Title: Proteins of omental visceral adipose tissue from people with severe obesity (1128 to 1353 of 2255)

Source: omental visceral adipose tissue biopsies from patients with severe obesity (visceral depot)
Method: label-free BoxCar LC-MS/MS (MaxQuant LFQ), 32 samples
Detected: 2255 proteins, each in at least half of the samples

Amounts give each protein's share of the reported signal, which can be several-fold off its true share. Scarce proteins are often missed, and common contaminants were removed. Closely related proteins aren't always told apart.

NSF | 25 ppm
JCHAIN | 25 ppm
PSMD8 | 25 ppm
SNRPD1 | 25 ppm
EEPD1 | 25 ppm
PITPNB | 25 ppm
SCCPDH | 25 ppm
PPP1CB | 25 ppm
TPT1 | 25 ppm
SSBP1 | 25 ppm
SH3BGRL | 25 ppm
ACAA1 | 24 ppm
AARS1 | 24 ppm
ACACA | 24 ppm
RPS24 | 24 ppm
CFL2 | 24 ppm
SH3KBP1 | 24 ppm
NAP1L1 | 24 ppm
SUN2 | 24 ppm
PSMB4 | 24 ppm
RUVBL1 | 24 ppm
HDLBP | 24 ppm
FAM162A | 24 ppm
SAE1 | 24 ppm
CNN3 | 24 ppm
EIF3C/EIF3CL | 24 ppm
TNS2 | 24 ppm
STAB1 | 24 ppm
ECHDC3 | 24 ppm
CYBRD1 | 24 ppm
PGM5 | 24 ppm
LHPP | 23 ppm
SFXN3 | 23 ppm
GFM1 | 23 ppm
EIF4A3 | 23 ppm
CD9 | 23 ppm
BANF1 | 23 ppm
MACF1 | 23 ppm
PRKAR1A | 23 ppm
EHHADH | 23 ppm
ACOT9 | 23 ppm
MOGS | 23 ppm
BST1 | 23 ppm
AP2M1 | 23 ppm
TRIM28 | 23 ppm
SLC2A1 | 23 ppm
COLGALT1 | 23 ppm
GRB2 | 22 ppm
SAMM50 | 22 ppm
PLVAP | 22 ppm
SORBS3 | 22 ppm
C1R | 22 ppm
SCD | 22 ppm
FOLR2 | 22 ppm
ACSF2 | 22 ppm
TJP1 | 22 ppm
FIS1 | 22 ppm
EIF2S1 | 22 ppm
NIT1 | 22 ppm
AP1B1 | 22 ppm
DNAJC13 | 22 ppm
MMRN2 | 22 ppm
NT5E | 22 ppm
GLIPR2 | 22 ppm
SLC27A3 | 22 ppm
SULT1A4/SULT1A3 | 22 ppm
STT3A | 22 ppm
MPDU1 | 22 ppm
GOT2 | 22 ppm
NUCB1 | 22 ppm
OTUB1 | 21 ppm
HERC1 | 21 ppm
PURA | 21 ppm
AP3B1 | 21 ppm
CA3 | 21 ppm
STOML2 | 21 ppm
NDUFA8 | 21 ppm
LRPAP1 | 21 ppm
HMGB2 | 21 ppm
FKBP5 | 21 ppm
BCAP29 | 21 ppm
NDUFC2/NDUFC2-KCTD14 | 21 ppm
NDUFS8 | 21 ppm
SAR1B | 21 ppm
PIK3R4 | 21 ppm
PNPLA2 | 21 ppm
RPL38 | 21 ppm
KPNA4 | 21 ppm
EMILIN2 | 21 ppm
LRRC47 | 21 ppm
BLMH | 21 ppm
SCAMP2 | 20 ppm
FAM114A1 | 20 ppm
EIF3L | 20 ppm
TMED2 | 20 ppm
NAXE | 20 ppm
ELOB | 20 ppm
C1QBP | 20 ppm
ELOC | 20 ppm
SARS1 | 20 ppm
UBR4 | 20 ppm
TPPP3 | 20 ppm
TXNL1 | 20 ppm
HNRNPH3 | 20 ppm
NEXN | 20 ppm
GNAI3 | 20 ppm
FKBP3 | 20 ppm
FBL | 20 ppm
DNAJA2 | 20 ppm
ANP32A | 20 ppm
PRPF19 | 20 ppm
AP2S1 | 20 ppm
ANO6 | 20 ppm
SCP2 | 20 ppm
UNC45A | 20 ppm
TK2 | 20 ppm
COPE | 20 ppm
DNAJA1 | 20 ppm
APEX1 | 20 ppm
SGCD | 20 ppm
DES | 20 ppm
GCN1 | 19 ppm
HPCAL1 | 19 ppm
ITLN1 | 19 ppm
TBCA | 19 ppm
NPTN | 19 ppm
IVD | 19 ppm
PPP2R2A | 19 ppm
BIN1 | 19 ppm
PSMD4 | 19 ppm
S100A16 | 19 ppm
PLIN3 | 19 ppm
LIMCH1 | 19 ppm
SEC13 | 19 ppm
TARS1 | 19 ppm
MTX2 | 19 ppm
ALDH16A1 | 19 ppm
SMC3 | 19 ppm
MT-ATP8 | 19 ppm
VPS4B | 19 ppm
SNRPD2 | 19 ppm
CDC42BPB | 19 ppm
RPS29 | 19 ppm
GPD1L | 19 ppm
CDIPT | 19 ppm
MYO1D | 19 ppm
OXSR1 | 19 ppm
TOLLIP | 19 ppm
IGHV3-30-5/IGHV3-30/IGHV3-23 | 19 ppm
NCKAP1 | 19 ppm
NDUFB4 | 19 ppm
NDUFA6 | 19 ppm
IPO7 | 19 ppm
NFKB1 | 18 ppm
DNPH1 | 18 ppm
TMEM205 | 18 ppm
YARS1 | 18 ppm
GSS | 18 ppm
STBD1 | 18 ppm
CPNE1 | 18 ppm
ISG15 | 18 ppm
POFUT1 | 18 ppm
FUNDC2 | 18 ppm
DERA | 18 ppm
RCN2 | 18 ppm
COQ9 | 18 ppm
LSS | 18 ppm
MAPRE1 | 18 ppm
COX6B1 | 18 ppm
CUTA | 18 ppm
GLUL | 18 ppm
CCDC47 | 18 ppm
MTAP | 18 ppm
NAP1L4 | 18 ppm
CAB39 | 18 ppm
RAB3GAP2 | 18 ppm
KARS1 | 18 ppm
CD63 | 18 ppm
SLK | 18 ppm
PNPT1 | 18 ppm
FCGRT | 18 ppm
NSFL1C | 18 ppm
CSDE1 | 17 ppm
IFI16 | 17 ppm
EIF3E | 17 ppm
HNRNPUL1 | 17 ppm
PLCD1 | 17 ppm
PRPF8 | 17 ppm
IQGAP2 | 17 ppm
GMFB | 17 ppm
SLC44A2 | 17 ppm
UACA | 17 ppm
COASY | 17 ppm
OPLAH | 17 ppm
UBA6 | 17 ppm
HSD17B11 | 17 ppm
GIMAP4 | 17 ppm
RALB | 17 ppm
EPB41L1 | 17 ppm
SNX5 | 17 ppm
COX6A1 | 17 ppm
SLC27A1 | 17 ppm
NAMPT | 17 ppm
DHX30 | 17 ppm
PPP3CB | 17 ppm
KANK4 | 17 ppm
ECPAS | 17 ppm
CNRIP1 | 17 ppm
SPCS2 | 17 ppm
EIF2S2 | 16 ppm
COPS4 | 16 ppm
PECR | 16 ppm
GPS1 | 16 ppm
FHOD1 | 16 ppm
EMC1 | 16 ppm
SF3B3 | 16 ppm
TMED7 | 16 ppm
SNX18 | 16 ppm
SRSF1 | 16 ppm
HDGF | 16 ppm
L2HGDH | 16 ppm
IDH3G | 16 ppm
NUDT5 | 16 ppm
DBT | 16 ppm
DST | 16 ppm
RAB8A | 16 ppm